# AGT (Angiotensinogen) in Gallus gallus

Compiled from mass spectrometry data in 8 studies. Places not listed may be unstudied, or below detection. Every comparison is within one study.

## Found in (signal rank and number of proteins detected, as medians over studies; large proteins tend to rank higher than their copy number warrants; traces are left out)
  blood plasma: rank 47 of 410 (2 studies, 36 to 58)
  liver: rank 580 of 5300 (1 study)
  skeletal muscle: rank 630 of 1000 (1 study)
  brain: rank 2100 of 6300 (1 study)
  bursa of Fabricius (Gallus gallus with Reticuloendotheliosis virus): rank 2000 of 5600 (1 study)

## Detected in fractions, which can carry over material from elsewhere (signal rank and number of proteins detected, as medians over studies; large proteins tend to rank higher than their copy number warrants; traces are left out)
  egg yolk, extracellular vesicles: rank 59 of 490 (1 study)

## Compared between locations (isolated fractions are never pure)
  migrasomes (collagen) vs cell body — Gallus gallus embryo cells — 1.8-fold higher (n=3)